## F6XLB5, PDZ domain-containing protein, Canis lupus

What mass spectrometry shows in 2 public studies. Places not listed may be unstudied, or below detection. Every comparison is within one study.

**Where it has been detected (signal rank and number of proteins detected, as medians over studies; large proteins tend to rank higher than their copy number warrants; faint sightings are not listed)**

* mammary tumor; #540 of 2000 (1 study)

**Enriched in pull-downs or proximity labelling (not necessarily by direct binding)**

* Pals1-APEX2-EGFP with H2O2 (0 min) vs no-peroxide control [streptavidin pull-downs of APEX2 proximity-labelled proteins from MDCK-II cells]: quantified only in Pals1 0 min (n=3)
* Pals1-APEX2-EGFP (0 min) vs NES-APEX2 control [streptavidin pull-downs of APEX2 proximity-labelled proteins from MDCK-II cells]: 2.1× (n=4)